== RAD23B UV excision repair protein RAD23 homolog B, Homo sapiens [P54727] (entries 1 to 244 of 1220) ==

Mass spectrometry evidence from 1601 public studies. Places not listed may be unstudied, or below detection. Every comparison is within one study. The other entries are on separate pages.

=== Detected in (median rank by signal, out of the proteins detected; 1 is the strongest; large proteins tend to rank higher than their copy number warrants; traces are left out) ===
lens  rank 41 of 980 (1 study)
stem cell-derived islets  rank 95 of 4700 (1 study)
VCaP cells  rank 120 of 6300 (2 studies, 98 to 150)
LX-2 cells  rank 160 of 7300 (2 studies, 100 to 210)
skin-derived mast cells  rank 130 of 4100 (1 study)
Huh-7 Lunet cells  rank 120 of 2700 (1 study)
aortic smooth muscle cells  rank 180 of 5300 (1 study)
neural retina  rank 72 of 810 (1 study)
iPSC-derived dopaminergic neurons  rank 240 of 8800 (1 study)
Merkel cell carcinoma xenograft tumor (Homo sapiens with Mus musculus)  rank 280 of 11000 (1 study)
OVCAR-8 cells  rank 230 of 6000 (3 studies, 230 to 1200)
PNT1A cells  rank 230 of 5300 (1 study)
telencephalic organoids  rank 240 of 5900 (1 study)
D283 Med cells  rank 310 of 9600 (1 study)
MAST109 cells  rank 300 of 8700 (1 study)
lymphoma cell lines  rank 320 of 9100 (1 study)
SEM cells  rank 310 of 8100 (1 study)
HEK293A cells  rank 230 of 4400 (1 study)
Mast97 cells  rank 330 of 8700 (1 study)
SGBS preadipocytes  rank 180 of 2600 (1 study)
intrahepatic cholangiocarcinoma cell lines  rank 190 of 2700 (1 study)
MDA-MB-436 cells  rank 150 of 1600 (1 study)
jejunal enteroids  rank 310 of 6700 (1 study)
H292 cells  rank 160 of 1700 (1 study)
choroid plexus organoids  rank 310 of 6300 (1 study)
KCNR cells  rank 370 of 8700 (1 study)
GAMG cells  rank 330 of 7000 (2 studies, 210 to 450)
medulloblastoma tumor  rank 360 of 8300 (1 study)
AC16 cells  rank 330 of 6500 (2 studies, 280 to 380)
LS1034 cells  rank 380 of 7900 (1 study)
prostate cancer organoids  rank 360 of 7100 (1 study)
adipose tissue mast cells  rank 240 of 3000 (1 study)
synovial fibroblasts  rank 210 of 2200 (3 studies, 83 to 250)
BLM cells  rank 390 of 7700 (1 study)
H1299 cells  rank 380 of 7300 (3 studies, 330 to 600)
Burkitt lymphoma tumor  rank 310 of 4900 (1 study)
MFM223 and MDA-MB-231 cells  rank 380 of 6900 (1 study)
HCA2 fibroblasts  rank 200 of 2000 (1 study)
SK-N-BE(2) cells  rank 370 of 6600 (2 studies, 260 to 480)
pancreatic cancer cells  rank 390 of 7000 (2 studies, 190 to 590)
U-87 MG cells  rank 400 of 7400 (3 studies, 300 to 770)
pericytes (Homo sapiens with Severe acute respiratory syndrome coronavirus 2)  rank 380 of 6500 (1 study)
OVCAR-3 cells  rank 400 of 7300 (3 studies, 390 to 1500)
WPMY-1 cells  rank 260 of 3100 (1 study)
Ewing sarcoma cells  rank 400 of 7300 (1 study)
LS180 cells  rank 490 of 11000 (1 study)
LUHMES cells  rank 320 of 4700 (2 studies, 220 to 430)
BeWo b30 cells  rank 300 of 4000 (1 study)
neural stem cell spheroids  rank 240 of 2600 (1 study)
nasal secretions  rank 180 of 1400 (1 study)
A549 cells (Homo sapiens with Simian adenovirus Y25 with Severe acute respiratory syndrome coronavirus 2)  rank 390 of 6400 (1 study)
skin mast cells  rank 260 of 2900 (1 study)
uterine fluid  rank 240 of 2400 (1 study)
Hs68 cells  rank 160 of 1200 (1 study)
medulloblastoma  rank 430 of 7700 (2 studies, 350 to 510)
NCI-H1975 cells  rank 360 of 5500 (2 studies, 310 to 410)
pluripotent stem cells  rank 370 of 5600 (1 study)
pericytes (Homo sapiens with Human immunodeficiency virus 1 with Severe acute respiratory syndrome coronavirus 2)  rank 400 of 6500 (1 study)
dermal fibroblasts  rank 360 of 5300 (10 studies, middle half 350 to 610)
HCT-15 cells  rank 380 of 5900 (2 studies, 58 to 710)
coronary artery smooth muscle cells  rank 300 of 3600 (2 studies, 290 to 310)
NT2 cells  rank 400 of 6100 (2 studies, 260 to 530)
naive B cells  rank 290 of 3300 (2 studies, 210 to 370)
dental pulp stem cells  rank 340 of 4400 (1 study)
EBC-1 cells  rank 360 of 5000 (2 studies, 320 to 400)
bone marrow mesenchymal stromal cells  rank 360 of 4800 (2 studies, 350 to 380)
LNCaP AI cells  rank 430 of 6700 (1 study)
Expi293F cells  rank 310 of 3400 (1 study)
SH-SY5Y cells  rank 450 of 7100 (16 studies, middle half 360 to 760)
pancreatic β-like cell spheroids  rank 260 of 2400 (1 study)
DKFZ-BT66 cells  rank 410 of 5700 (1 study)
buccal epithelial cells  rank 120 of 440 (1 study)
SK-N-SH cells (Homo sapiens with Severe acute respiratory syndrome coronavirus 2)  rank 370 of 4600 (1 study)
ACH-3P cells  rank 280 of 2600 (1 study)
MCF7-TR cells  rank 200 of 1300 (1 study)
1321N1 cells  rank 580 of 11000 (1 study)
U251 cells  rank 410 of 5400 (3 studies, 400 to 470)
neural progenitor cells  rank 420 of 5700 (5 studies, 280 to 620)
A431 cells  rank 440 of 6200 (4 studies, 120 to 860)
MRC-5 cells (Homo sapiens with Simian adenovirus Y25 with Severe acute respiratory syndrome coronavirus 2)  rank 430 of 5900 (1 study)
induced neurons  rank 430 of 5900 (5 studies, 300 to 850)
dermis  rank 270 of 2300 (3 studies, 230 to 780)
GP2d cells  rank 450 of 6200 (1 study)
DU145 cells  rank 450 of 6200 (2 studies, 340 to 560)
JeKo-1 cells  rank 420 of 5500 (1 study)
HK-2 cells (Homo sapiens with Severe acute respiratory syndrome coronavirus 2)  rank 380 of 4300 (1 study)
UT-7 cells  rank 440 of 5900 (1 study)
WI-38 cells  rank 290 of 2500 (1 study)
iPSC-derived cardiomyocyte differentiation culture  rank 380 of 4400 (1 study)
LNCaP cells  rank 410 of 5000 (8 studies, middle half 270 to 480)
SK-MEL-2 cells  rank 470 of 6600 (1 study)
A431/CCKBR cells  rank 350 of 3500 (1 study)
amnion  rank 270 of 2100 (1 study)
LN-18 cells  rank 280 of 2300 (1 study)
low-grade serous ovarian carcinoma cell lines  rank 440 of 5500 (1 study)
BE(2)-C cells  rank 440 of 5400 (2 studies, 290 to 580)
CaOV3 cells  rank 420 of 5000 (1 study)
microglia  rank 510 of 7200 (1 study)
A2780 cells  rank 470 of 6100 (4 studies, 220 to 540)
colon submucosa/wall  rank 330 of 3000 (1 study)
colorectal adenoma  rank 440 of 5200 (2 studies, 340 to 540)
MCF7 cells  rank 400 of 4200 (35 studies, middle half 290 to 630)
intestinal epithelial cell monolayers  rank 450 of 5500 (1 study)
SK-MEL-239 cells  rank 420 of 4700 (1 study)
SQ20B cells  rank 350 of 3200 (1 study)
HGEK-16 gingival keratinocytes  rank 340 of 3100 (1 study)
liver sinusoidal endothelial cells  rank 510 of 6800 (1 study)
neural stem cells  rank 570 of 8400 (2 studies, 420 to 710)
jejunal mucosa  rank 500 of 6400 (1 study)
SK-MEL-147 cells  rank 550 of 8000 (1 study)
trophoblast stem cells  rank 450 of 5200 (2 studies, 350 to 540)
SNU-423 cells  rank 510 of 6600 (1 study)
cardiac endothelial cells  rank 580 of 8400 (1 study)
hCMEC/D3 cells  rank 470 of 5500 (2 studies, 450 to 480)
liver endothelial cells  rank 580 of 8400 (1 study)
Caco-2 cells  rank 420 of 4500 (7 studies, 280 to 1800)
colorectal cancer organoids  rank 500 of 6200 (3 studies, 430 to 1200)
myoblasts (Homo sapiens with Zika virus)  rank 360 of 3300 (1 study)
brown adipocytes  rank 350 of 3100 (1 study)
epidermal keratinocytes  rank 320 of 2600 (2 studies, 240 to 400)
BJ-5ta cells  rank 510 of 6400 (1 study)
umbilical cord blood  rank 300 of 2200 (1 study)
Mono-Mac-6 cells  rank 490 of 6000 (1 study)
Huh7 cells (Homo sapiens with SARS coronavirus)  rank 520 of 6500 (1 study)
OE19 cells  rank 370 of 3200 (1 study)
NCI-H23 cells  rank 500 of 6100 (2 studies, 310 to 700)
BT40 cells  rank 440 of 4600 (1 study)
hESC-derived organoids  rank 550 of 7200 (1 study)
HT-29 cells  rank 550 of 7100 (6 studies, 280 to 1700)
SNU-387 cells  rank 510 of 6300 (2 studies, 220 to 800)
KG-1a cells  rank 500 of 6000 (1 study)
olfactory neuroepithelial cells  rank 350 of 2900 (1 study)
Huh7 cells  rank 530 of 6500 (14 studies, middle half 410 to 630)
Panc 10.05 cells  rank 480 of 5500 (1 study)
EGI-1 cells  rank 500 of 5800 (1 study)
RD cells  rank 580 of 7700 (2 studies, 440 to 710)
SD-1 cells  rank 500 of 5700 (1 study)
melanoma  rank 560 of 7300 (3 studies, 170 to 1400)
epidermis of skin equivalent  rank 400 of 3700 (1 study)
H460 cells  rank 460 of 4800 (2 studies, 380 to 540)
tumor pericytes  rank 500 of 5600 (1 study)
A1847 cells  rank 440 of 4400 (1 study)
T47D cells  rank 430 of 4300 (8 studies, middle half 340 to 690)
ovarian clear cell carcinoma cells  rank 520 of 6100 (1 study)
skin organoid epidermis  rank 560 of 7100 (1 study)
lymph node perfusate  rank 260 of 1500 (1 study)
iPSC-derived myoblasts  rank 500 of 5700 (1 study)
SKOV3-IP1 cells  rank 530 of 6300 (1 study)
colon goblet cells  rank 550 of 6800 (1 study)
HCT116 cells  rank 480 of 5100 (34 studies, middle half 340 to 620)
DKFZ-BT40 cells  rank 510 of 5600 (1 study)
prostate tumor xenograft  rank 260 of 1500 (1 study)
SCC61 cells  rank 390 of 3300 (1 study)
H1975 cells  rank 370 of 3000 (1 study)
SCC13 cells  rank 450 of 4400 (1 study)
SK-BR-3 cells  rank 510 of 5600 (3 studies, 120 to 1400)
Huh7 cells (Homo sapiens with MERS coronavirus)  rank 570 of 6900 (1 study)
lung endothelial cells  rank 640 of 8500 (1 study)
ERα-CALUX cells  rank 470 of 4700 (1 study)
iPSC-derived midbrain dopaminergic neurons  rank 570 of 6800 (2 studies, 470 to 660)
brain endothelial cells  rank 640 of 8500 (1 study)
HCC1937 cells  rank 440 of 4100 (1 study)
skin fibroblasts  rank 430 of 3900 (10 studies, middle half 260 to 500)
H441 cells  rank 600 of 7600 (3 studies, 580 to 740)
gingival fibroblasts (Homo sapiens with Human alphaherpesvirus 1)  rank 500 of 5200 (1 study)
COR-L24 cells  rank 640 of 8500 (1 study)
A375 cells  rank 520 of 5600 (16 studies, middle half 430 to 960)
blood outgrowth endothelial cells  rank 630 of 8300 (1 study)
SW480 cells  rank 560 of 6500 (9 studies, middle half 380 to 740)
endothelial colony forming cells  rank 630 of 8300 (1 study)
colon cancer cells  rank 540 of 6100 (1 study)
Huh7 xenograft tumor (Homo sapiens with Mus musculus)  rank 460 of 4400 (1 study)
DAOY cells  rank 540 of 5900 (2 studies, 450 to 620)
regulatory T cells  rank 390 of 3100 (1 study)
OCI-AML5 cells  rank 540 of 5900 (1 study)
cartilage chondrocytes  rank 390 of 3100 (1 study)
HD-MB03 cells  rank 460 of 4300 (2 studies, 360 to 570)
BJ fibroblasts  rank 350 of 2500 (1 study)
HGEK-16 gingival keratinocytes (Homo sapiens with Aggregatibacter aphrophilus with Aggregatibacter actinomycetemcomitans)  rank 410 of 3300 (1 study)
myoblasts  rank 360 of 2700 (2 studies, 360 to 370)
22Rv1 cells  rank 510 of 5100 (8 studies, middle half 390 to 780)
HUVEC-CS cells  rank 550 of 5900 (1 study)
PeTa cells  rank 430 of 3700 (1 study)
293T cells (Homo sapiens with Severe acute respiratory syndrome coronavirus 2)  rank 620 of 7600 (1 study)
NCI-H292 cells  rank 320 of 2000 (1 study)
pluripotent stem cell-derived neurons  rank 460 of 4100 (1 study)
143B cells  rank 490 of 4500 (1 study)
RS4;11 cells  rank 550 of 5800 (1 study)
hepatocyte-like cells  rank 410 of 3300 (1 study)
mature monocyte-derived dendritic cells (Homo sapiens with human herpesvirus 2)  rank 450 of 3800 (1 study)
carotid artery  rank 340 of 2200 (1 study)
SK-N-BE(2) cells (Homo sapiens with Human alphaherpesvirus 3)  rank 540 of 5600 (1 study)
GSC456 glioblastoma stem cells  rank 610 of 7000 (1 study)
HEK293T cells  rank 520 of 5100 (48 studies, middle half 400 to 690)
Hep3B2.1-7 cells  rank 590 of 6600 (1 study)
MNT-1 cells  rank 560 of 5800 (2 studies, 500 to 610)
neuroepithelial stem cells  rank 420 of 3200 (1 study)
HGEK-16 gingival keratinocytes (Homo sapiens with Aggregatibacter aphrophilus)  rank 420 of 3300 (1 study)
induced hepatocytes  rank 560 of 5900 (1 study)
gastric cancer cell lines  rank 640 of 7500 (1 study)
HepG2 cells  rank 560 of 5800 (21 studies, middle half 460 to 1100)
NIH:OVCAR-3 cells  rank 520 of 4900 (1 study)
K562 cells  rank 570 of 5900 (23 studies, middle half 440 to 920)
conventional CD4+ T cells  rank 410 of 3000 (1 study)
luminal progenitor cells  rank 570 of 5800 (1 study)
peripheral blood mononuclear cells  rank 570 of 5900 (5 studies, 430 to 1100)
WM239A cells  rank 630 of 7200 (1 study)
mobilized peripheral blood CD34+ cells  rank 680 of 8300 (1 study)
bone marrow stromal cells  rank 400 of 2800 (2 studies, 280 to 520)
jejunal enterocytes  rank 590 of 6200 (1 study)
KG-1 cells  rank 580 of 6000 (1 study)
neutrophils  rank 400 of 2900 (5 studies, 260 to 1000)
TT cells  rank 680 of 8100 (1 study)
ML-2 cells  rank 580 of 5800 (1 study)
HGEK-16 gingival keratinocytes (Homo sapiens with Aggregatibacter actinomycetemcomitans)  rank 440 of 3300 (1 study)
KYSE-270 cells  rank 690 of 8300 (1 study)
CD34+ hematopoietic stem/progenitor cells  rank 640 of 7000 (1 study)
MKL-1 cells (Homo sapiens with Merkel cell polyomavirus)  rank 480 of 3900 (1 study)
kidney endothelial cells  rank 700 of 8500 (1 study)
HSC-6 cells  rank 430 of 3200 (1 study)
OCI-AML2 cells  rank 550 of 5200 (2 studies, 540 to 570)
NT2-D1 cells  rank 530 of 4800 (1 study)
QBI-293 cells  rank 640 of 7000 (1 study)
SK-N-BE(2)-C cells  rank 530 of 4700 (1 study)
T24 cells  rank 510 of 4400 (4 studies, 420 to 780)
Huh7 cells (Homo sapiens with Severe acute respiratory syndrome coronavirus 2)  rank 590 of 5900 (2 studies, 430 to 750)
HBEC3-KT cells  rank 520 of 4600 (1 study)
differentiated neurons  rank 440 of 3200 (1 study)
hepatic progenitor cells  rank 450 of 3400 (1 study)
stratum corneum  rank 460 of 3500 (1 study)
Caco-2 cells (Homo sapiens with Severe acute respiratory syndrome coronavirus 2)  rank 560 of 5100 (4 studies, 310 to 920)
brain organoids (Homo sapiens with Oropouche virus)  rank 560 of 5200 (1 study)
ovarian tumor  rank 670 of 7300 (3 studies, 580 to 670)
PLB-985 cells  rank 600 of 5900 (1 study)
OECM-1 cells  rank 640 of 6700 (1 study)
cancer-associated fibroblasts  rank 640 of 6700 (2 studies, 400 to 880)
monocyte-derived mature dendritic cells (Homo sapiens with Human alphaherpesvirus 2)  rank 490 of 3900 (1 study)
NCI-H1650 cells  rank 460 of 3300 (1 study)
neuroblastoma cells  rank 310 of 1600 (3 studies, 130 to 420)
MelJuSo cells  rank 560 of 5000 (2 studies, 550 to 580)
HT-1080 cells  rank 560 of 5000 (5 studies, 260 to 1200)
cholangiocytes  rank 690 of 7500 (1 study)
skin dermal-epidermal junction  rank 240 of 920 (1 study)
MM.1S cells  rank 600 of 5600 (8 studies, middle half 510 to 670)